ZMO0631 (Sigma54 specific transcriptional regulator, Fis family), Zymomonas mobilis

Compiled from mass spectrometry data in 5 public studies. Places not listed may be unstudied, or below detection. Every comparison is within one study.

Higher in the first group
• oxygen exposure for 15 min vs anaerobic time zero, in Zymomonas mobilis ZM4 cultures in minimal glucose medium: 1.5x (n=3)
• oxygen exposure for 30 min vs anaerobic time zero, in Zymomonas mobilis ZM4 cultures in minimal glucose medium: 1.7x (n=3)
• oxygen exposure for 60 min vs anaerobic time zero, in Zymomonas mobilis ZM4 cultures in minimal glucose medium: 1.6x (n=3)
• ammonium-limited shift to N2 fixation (2 h) vs ammonium-replete control at 2 h, in anaerobic minimal-medium cultures of Zymomonas mobilis ZM4 grown on glucose: 2.6x (n=2)
• 50% hydrolysate vs minimal medium, in Zymomonas mobilis ZM4 cultures grown anaerobically: 2.1x (n=3)
• 100% hydrolysate vs minimal medium, in Zymomonas mobilis ZM4 cultures grown anaerobically: 2.1x (n=3)
• 0.3 M ethanol vs untreated minimal medium, in Zymomonas mobilis ZM4 cultures grown anaerobically: 1.8x (n=3)
• 0.6 M ethanol vs untreated minimal medium, in Zymomonas mobilis ZM4 cultures grown anaerobically: 1.7x (n=3); this study has 2 more such comparisons

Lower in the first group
• cellobiose-adapted growth vs glucose growth, in cell pellets of Zymomonas mobilis ZM4 expressing Caulobacter crescentus glycosyl hydrolase GH3: 2.6x (n=3)
• sucrose-adapted growth vs glucose growth, in cell pellets of Zymomonas mobilis ZM4 expressing Caulobacter crescentus glycosyl hydrolase GH3: 2x (n=3)
• aerobic vs anaerobic growth, rich medium, growth phase, in Zymomonas mobilis ZM4 cells grown in rich medium with glucose: 1.7x (n=3)
• aerobic vs anaerobic growth, rich medium, stationary phase, in Zymomonas mobilis ZM4 cells grown in rich medium with glucose: 2.4x (n=3)
• 6 h vs first sample during ammonium-limited shift to N2 fixation, in anaerobic minimal-medium cultures of Zymomonas mobilis ZM4 grown on glucose: 1.9x (n=3)
• 0.15 M isobutanol vs untreated minimal medium, in Zymomonas mobilis ZM4 cultures grown anaerobically: 2.5x (n=4)